== Homo sapiens Protein FAM136A (FAM136A) [Q96C01] (entries 1 to 227 of 682) ==

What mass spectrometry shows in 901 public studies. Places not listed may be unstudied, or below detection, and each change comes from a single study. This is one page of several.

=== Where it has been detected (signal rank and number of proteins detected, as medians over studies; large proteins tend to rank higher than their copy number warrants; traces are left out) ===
* VL-17A cells [rank 320 of 6100 (1 study)]
* T2 cells [rank 470 of 4700 (1 study)]
* testicular peritubular cells [rank 290 of 1200 (1 study)]
* pluripotent stem cells [rank 680 of 5600 (1 study)]
* differentiated neural progenitor cells [rank 770 of 5900 (1 study)]
* pancreatic cancer cell lines [rank 640 of 3500 (1 study)]
* lymphoma cell lines [rank 1000 of 9100 (1 study)]
* Hep3B2.1-7 cells [rank 900 of 6600 (1 study)]
* SNU-C5 cells (Homo sapiens with Escherichia coli) [rank 1100 of 9100 (1 study)]
* bone marrow plasma cells [rank 830 of 4900 (2 studies, 750 to 920)]
* RCC4 cells [rank 940 of 6300 (1 study)]
* mammary xenograft tumor (Homo sapiens with Mus musculus) [rank 1100 of 8100 (1 study)]
* H9 embryonic stem cells [rank 810 of 4600 (1 study)]
* SNU-C5 cells [rank 1100 of 8000 (1 study)]
* induced hepatocytes [rank 920 of 5900 (1 study)]
* Huh7 xenograft tumor (Homo sapiens with Mus musculus) [rank 820 of 4400 (1 study)]
* IMR-90 cells [rank 1100 of 7500 (1 study)]
* A431 cells [rank 1200 of 7900 (3 studies, 710 to 2900)]
* HEL cells [rank 980 of 5500 (1 study)]
* embryoid bodies [rank 1100 of 7200 (1 study)]
* 1BR3-hTERT cells [rank 1200 of 7400 (1 study)]
* RH36 cells [rank 880 of 4300 (1 study)]
* H460 cells [rank 960 of 4800 (2 studies, 580 to 1300)]
* MDA-MB-436 cells [rank 570 of 1600 (1 study)]
* CD4+ CAR-T cells [rank 1000 of 5100 (1 study)]
* HK-2 cells [rank 980 of 4600 (2 studies, 600 to 1400)]
* mobilized peripheral blood CD34+ cells [rank 1300 of 8300 (1 study)]
* SNU-423 cells [rank 1200 of 6600 (1 study)]
* AMO-1 cells [rank 930 of 3900 (2 studies, 640 to 1200)]
* colon organoids [rank 1300 of 7500 (1 study)]
* colon goblet cells [rank 1200 of 6800 (1 study)]
* MCF7 and T47D cells [rank 1300 of 7400 (1 study)]
* Flp-In 293 cells [rank 1300 of 7700 (1 study)]
* prostate cancer cells [rank 1400 of 8400 (2 studies, 1100 to 1600)]
* NUGC-4 cells [rank 730 of 2300 (1 study)]
* LNCaP AI cells [rank 1200 of 6700 (1 study)]
* NCI-H929 cells [rank 1400 of 8500 (1 study)]
* AML cells [rank 1200 of 5800 (4 studies, 620 to 1700)]
* skin-derived mast cells [rank 1000 of 4100 (1 study)]
* 143B cells [rank 1100 of 4500 (1 study)]
* stem cell-derived islets [rank 1100 of 4700 (1 study)]
* Merkel cell carcinoma xenograft tumor (Homo sapiens with Mus musculus) [rank 1600 of 11000 (1 study)]
* colorectal cancer organoids [rank 1300 of 6200 (3 studies, 1100 to 2900)]
* MKN45 cells [rank 800 of 2400 (1 study)]
* glioblastoma primary cells [rank 920 of 3200 (1 study)]
* RD cells [rank 1400 of 7700 (2 studies, 760 to 2100)]
* OVCAR-3 cells [rank 1400 of 7300 (3 studies, 940 to 1400)]
* U1 cells (Homo sapiens with Human immunodeficiency virus 1) [rank 1300 of 6400 (1 study)]
* BeWo b30 cells [rank 1100 of 4000 (1 study)]
* QBI-293 cells [rank 1400 of 7000 (1 study)]
* K029A cells [rank 1400 of 6600 (1 study)]
* A549 cells (Homo sapiens with Human adenovirus C serotype 5) [rank 1300 of 5600 (1 study)]
* MO3.13 cells [rank 760 of 2000 (1 study)]
* tumor [rank 1300 of 6200 (1 study)]
* HEK293 Flp-In cells [rank 1600 of 8400 (1 study)]
* leukemic stem/progenitor cells [rank 1500 of 7800 (1 study)]
* NCI-H2030 cells [rank 1300 of 5600 (2 studies, 810 to 1800)]
* Huh-7 Lunet cells [rank 900 of 2700 (1 study)]
* iPSC-derived astrocytes [rank 1400 of 6800 (3 studies, 1200 to 3000)]
* gastric cancer cell lines [rank 1500 of 7500 (1 study)]
* embryonic stem cells [rank 1500 of 7100 (6 studies, 700 to 3100)]
* NT2 cells [rank 1400 of 6100 (2 studies, 870 to 1900)]
* SW620 cells [rank 1300 of 5000 (4 studies, 970 to 2300)]
* RC-K8 cells [rank 1600 of 7800 (1 study)]
* Huh7 cells (Homo sapiens with Severe acute respiratory syndrome coronavirus 2) [rank 1400 of 5900 (2 studies, 1200 to 1500)]
* HEK293T cells [rank 1300 of 5400 (38 studies, middle half 970 to 1800)]
* SW480 cells [rank 1400 of 6500 (7 studies, 750 to 2700)]
* 293T cells [rank 1300 of 5400 (2 studies, 930 to 1700)]
* Jurkat cells [rank 1400 of 6300 (16 studies, middle half 900 to 1900)]
* OCI-Ly1 cells [rank 1600 of 7900 (1 study)]
* SUIT-2 cells [rank 830 of 2100 (1 study)]
* EBC-1 cells [rank 1300 of 5000 (2 studies, 820 to 1800)]
* MD55A3 cells [rank 1600 of 7700 (1 study)]
* CD8+ CAR-T cells [rank 1500 of 6400 (1 study)]
* neural progenitor cells [rank 1600 of 7300 (3 studies, 1100 to 2200)]
* Expi293F cells [rank 1100 of 3400 (1 study)]
* microglia [rank 1600 of 7200 (1 study)]
* 293T cells (Homo sapiens with Severe acute respiratory syndrome coronavirus 2) [rank 1700 of 7600 (1 study)]
* OV231 cells [rank 1600 of 7200 (1 study)]
* KYSE-270 cells [rank 1700 of 8300 (1 study)]
* Panc-1 cells [rank 1500 of 5900 (7 studies, 790 to 2600)]
* OCI cells [rank 1000 of 2900 (1 study)]
* HaCaT cells [rank 1500 of 5800 (5 studies, 1200 to 4100)]
* HaCaT cells (Homo sapiens with Human alphaherpesvirus 1) [rank 1500 of 5800 (1 study)]
* endometrium [rank 1200 of 4000 (1 study)]
* Huh7 cells [rank 1600 of 7300 (10 studies, middle half 1400 to 2600)]
* SK-BR-3 cells [rank 1400 of 5600 (3 studies, 450 to 3700)]
* prostate cancer organoids [rank 1600 of 7100 (1 study)]
* teratoma [rank 1100 of 3400 (1 study)]
* Mast97 cells [rank 1800 of 8700 (1 study)]
* A549-ACE2 cells (Homo sapiens with Severe acute respiratory syndrome-related coronavirus) [rank 1500 of 5700 (1 study)]
* iPSC-derived cardiomyocytes [rank 1600 of 6300 (4 studies, 1100 to 2700)]
* metastatic tumor [rank 910 of 2100 (1 study)]
* OMM2.3 cells [rank 1100 of 3300 (1 study)]
* ovarian tumor [rank 1700 of 7300 (3 studies, 1500 to 2000)]
* A549-ACE2 cells [rank 1500 of 5400 (2 studies, 1300 to 1600)]
* soleus muscle [rank 1500 of 5800 (1 study)]
* iPSC-derived midbrain dopaminergic neurons [rank 1700 of 6800 (2 studies, 1200 to 2100)]
* cancer cell lines [rank 1700 of 6900 (2 studies, 1500 to 1800)]
* HMEC-1 cells [rank 1200 of 3300 (1 study)]
* TEX cells [rank 1700 of 6800 (1 study)]
* A549 cells (Homo sapiens with Influenza A virus) [rank 1700 of 7100 (4 studies, 780 to 3000)]
* small intestine epithelium [rank 620 of 890 (1 study)]
* MM.1S cells [rank 1600 of 5600 (8 studies, middle half 1300 to 2400)]
* KMS-34 cells [rank 1400 of 4700 (1 study)]
* low-grade serous ovarian carcinoma cell lines [rank 1500 of 5500 (1 study)]
* right atrium [rank 1500 of 5200 (2 studies, 1200 to 1800)]
* SU.86.86 cells [rank 1900 of 7900 (1 study)]
* motor cortex [rank 1200 of 3000 (1 study)]
* BT-474 cells [rank 1900 of 8000 (2 studies, 1700 to 2100)]
* MIA PaCa-2 cells [rank 1500 of 5200 (12 studies, middle half 1300 to 2100)]
* HEK293 cells [rank 1600 of 6100 (41 studies, middle half 1200 to 2300)]
* JeKo-1 cells [rank 1600 of 5500 (1 study)]
* induced pluripotent stem cells [rank 1700 of 6200 (17 studies, middle half 1300 to 2300)]
* HAP1 cells [rank 1800 of 7000 (10 studies, middle half 1200 to 2600)]
* intestine [rank 990 of 2200 (1 study)]
* glioblastoma cells [rank 1800 of 7200 (3 studies, 1400 to 6200)]
* HMy2.C1R cells [rank 1900 of 7700 (1 study)]
* SIG-M5 cells [rank 1600 of 5800 (1 study)]
* LOUCY cells [rank 1300 of 3600 (1 study)]
* esophagus [rank 1700 of 6000 (1 study)]
* PEO1 cells [rank 1700 of 6300 (1 study)]
* SW480 and SW620 cells [rank 1300 of 3700 (1 study)]
* PLB-985 cells [rank 1700 of 5900 (1 study)]
* A549-ACE2 cells (Homo sapiens with Severe acute respiratory syndrome coronavirus 2) [rank 1600 of 5400 (2 studies)]
* ovarian clear cell carcinoma cells [rank 1700 of 6100 (1 study)]
* T-ALL cells [rank 1500 of 4800 (2 studies, 1000 to 2000)]
* SK-MEL-2 cells [rank 1800 of 6600 (1 study)]
* OE19 cells [rank 1200 of 3200 (1 study)]
* H1975 cells [rank 1200 of 3000 (1 study)]
* SK-N-BE(2) cells [rank 1800 of 6600 (2 studies, 1200 to 2400)]
* SaOS-2 cells [rank 1800 of 7000 (1 study)]
* H1944 cells [rank 1100 of 2700 (1 study)]
* A-498 cells [rank 1900 of 7400 (1 study)]
* valve interstitial cells [rank 1900 of 7600 (1 study)]
* A549 cells (Homo sapiens with Simian adenovirus Y25 with Severe acute respiratory syndrome coronavirus 2) [rank 1800 of 6400 (1 study)]
* K562 cells [rank 1700 of 6000 (20 studies, middle half 1300 to 2400)]
* MOLT-4 cells [rank 1700 of 5600 (2 studies, 990 to 2300)]
* H226 cells [rank 1200 of 3100 (1 study)]
* HepG2 cells [rank 1700 of 6200 (19 studies, middle half 1400 to 2300)]
* SK-OV-3 cells [rank 1200 of 2800 (4 studies, 280 to 1700)]
* HEL92.1.7 cells [rank 1700 of 5800 (1 study)]
* MCF-7 cells [rank 1500 of 4600 (29 studies, middle half 1300 to 2000)]
* DKFZ-BT40 cells [rank 1700 of 5600 (1 study)]
* BT-20 cells [rank 1700 of 6000 (2 studies, 1500 to 2000)]
* dorsolateral prefrontal cortex [rank 1200 of 2800 (1 study)]
* interventricular septum [rank 1700 of 5400 (1 study)]
* OV81.2 cells [rank 1900 of 7200 (1 study)]
* 1411H cells [rank 1000 of 2100 (1 study)]
* HCT-15 cells [rank 1700 of 5900 (2 studies, 360 to 3100)]
* transplanted colon organoids [rank 1600 of 4700 (1 study)]
* HSMM-C3 cells [rank 1500 of 4100 (1 study)]
* bladder cancer cell lines [rank 1600 of 4900 (1 study)]
* proximal tubular epithelial cells [rank 1800 of 6400 (1 study)]
* KG-1 cells [rank 1800 of 6000 (1 study)]
* N/TERT-1 keratinocytes [rank 1900 of 6900 (1 study)]
* Caco-2 cells (Homo sapiens with Severe acute respiratory syndrome coronavirus 2) [rank 1700 of 5100 (4 studies, 1100 to 2500)]
* NB4 cells [rank 1600 of 4900 (2 studies, 1500 to 1800)]
* T-REx-293 cells [rank 2000 of 7100 (2 studies, 1800 to 2100)]
* KCNR cells [rank 2200 of 8700 (1 study)]
* iPSC-derived neuronal cells [rank 2100 of 7600 (1 study)]
* MAST109 cells [rank 2200 of 8700 (1 study)]
* iPSC-derived midbrain progenitor cells [rank 1900 of 6700 (1 study)]
* hESC-derived organoids [rank 2000 of 7200 (1 study)]
* brain endothelial cells [rank 2200 of 8500 (1 study)]
* skeletal muscle [rank 1300 of 3000 (2 studies, 1000 to 1600)]
* H1299 cells [rank 2000 of 7300 (3 studies, 1500 to 2300)]
* A549 cells (Homo sapiens with Severe acute respiratory syndrome coronavirus 2) [rank 1600 of 4500 (3 studies, 1200 to 1800)]
* peripheral blood leukocytes [rank 1500 of 4100 (1 study)]
* HT-29 cells [rank 2000 of 7100 (6 studies, 1000 to 2600)]
* aortic endothelial cells [rank 2200 of 8600 (1 study)]
* T cells [rank 1700 of 5100 (3 studies, 1500 to 2700)]
* LM2 cells [rank 2100 of 7400 (1 study)]
* OMM2.5 cells [rank 1400 of 3400 (1 study)]
* CD34+ hematopoietic stem/progenitor cells [rank 2000 of 7000 (1 study)]
* PANC-1 and stellate cell co-culture [rank 1100 of 2200 (1 study)]
* lung endothelial cells [rank 2200 of 8500 (1 study)]
* RKO cells [rank 1900 of 5900 (7 studies, 1000 to 4000)]
* SW1990 cells [rank 2000 of 7000 (1 study)]
* monocyte-derived macrophages [rank 1800 of 5700 (4 studies, 1000 to 2700)]
* SW48 cells [rank 1400 of 3400 (1 study)]
* SUP-T1 cells [rank 1300 of 2700 (2 studies, 1200 to 1400)]
* SUM159PT cells [rank 2000 of 6400 (3 studies, 1800 to 3100)]
* MM6 cells [rank 1900 of 5900 (1 study)]
* kidney organoids [rank 1500 of 3500 (1 study)]
* iPSC-derived neurons [rank 2000 of 6600 (3 studies, 1600 to 5700)]
* Ramos cells [rank 1700 of 4500 (5 studies, 1400 to 2800)]
* Kasumi-1 cells [rank 1700 of 4500 (3 studies, 580 to 1800)]
* OVCAR-8 cells [rank 2000 of 6600 (1 study)]
* ACHN cells [rank 1500 of 3400 (1 study)]
* 2102Ep cells [rank 1400 of 3200 (1 study)]
* HL-60 cells [rank 1900 of 5500 (4 studies, 700 to 2500)]
* luminal progenitor cells [rank 1900 of 5800 (1 study)]
* U-87 MG cells [rank 2100 of 7400 (3 studies, 960 to 2500)]
* LNCaP cells [rank 2000 of 6400 (4 studies, 1200 to 3000)]
* MDA-MB-231 cells [rank 1700 of 4700 (27 studies, middle half 1200 to 2400)]
* fibroblasts (Homo sapiens with Human betaherpesvirus 5) [rank 2100 of 6900 (1 study)]
* RPMI-8226 cells [rank 2000 of 6200 (2 studies, 1500 to 2400)]
* DLD-1 cells [rank 1600 of 4200 (8 studies, middle half 1100 to 1900)]
* diffuse intrinsic pontine glioma cells [rank 1300 of 2600 (1 study)]
* C3A cells [rank 1500 of 3400 (1 study)]
* HPNE cells [rank 1800 of 4900 (1 study)]
* ME-1 cells [rank 1900 of 5800 (1 study)]
* Huh1 cells [rank 2000 of 5900 (2 studies, 1700 to 2200)]
* prefrontal cortex [rank 2400 of 8500 (1 study)]
* A549-hACE2 cells (Homo sapiens with Severe acute respiratory syndrome coronavirus 2) [rank 2100 of 6700 (1 study)]
* HUVEC [rank 2400 of 8500 (3 studies, 2200 to 3500)]
* A549-hACE2 cells [rank 2100 of 6700 (1 study)]
* MOLT-16 cells [rank 1500 of 3400 (1 study)]
* A549 cells [rank 2100 of 6400 (25 studies, middle half 1600 to 2400)]
* cardiac organoids [rank 1900 of 5200 (2 studies, 1600 to 2100)]
* skin organoid epidermis [rank 2200 of 7100 (1 study)]
* medulloblastoma tumor [rank 2400 of 8300 (1 study)]
* melanoma [rank 2200 of 7300 (3 studies, 1800 to 4700)]
* MDA-MB-415 cells [rank 1700 of 4000 (1 study)]
* LP-1 cells [rank 2400 of 8100 (1 study)]
* telencephalic organoids [rank 2000 of 5900 (1 study)]
* A431/CCKBR cells [rank 1600 of 3500 (1 study)]
* heart left ventricle [rank 1900 of 5500 (3 studies, 1100 to 2000)]
* CCRF-CEM cells [rank 1600 of 3600 (1 study)]
* HT-1080 cells [rank 2400 of 8200 (3 studies, 1500 to 4000)]
* iPSC-derived astrocytes (Homo sapiens with JC polyomavirus) [rank 2300 of 7600 (1 study)]
* DKFZ-BT66 cells [rank 2000 of 5700 (1 study)]
* HSC-6 cells [rank 1500 of 3200 (1 study)]
* WM239A cells [rank 2200 of 7200 (1 study)]
* U2OS cells [rank 2000 of 5900 (16 studies, middle half 1300 to 2400)]
* left atrium [rank 1900 of 5300 (1 study)]